## Caenorhabditis elegans lid-1 – Abhydrolase domain-containing protein lid-1

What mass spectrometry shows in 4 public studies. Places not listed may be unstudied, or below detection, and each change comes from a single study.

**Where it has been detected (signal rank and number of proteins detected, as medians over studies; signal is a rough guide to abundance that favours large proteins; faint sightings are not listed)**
• embryo | rank 1200 of 1900 (1 study)
• whole organism | rank 2600 of 5300 (1 study)

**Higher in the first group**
• whole adult Caenorhabditis elegans worms fed E. coli HT115; adult day 12 vs adult day 2, both control RNAi: 2.4-fold (n=5)

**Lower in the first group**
• whole L1 larvae of Caenorhabditis elegans (wild type N2); UV-B (60 mJ/cm2, 6 h) vs mock treatment: 1.5-fold (n=5)
• whole L1 larvae of Caenorhabditis elegans lin-52(n771) mutants; UV-B (60 mJ/cm2, 6 h) vs mock treatment: 1.7-fold (n=5)
• whole adult Caenorhabditis elegans worms fed E. coli HT115; tif-1A RNAi vs control RNAi at adult day 12: 1.8-fold (n=5)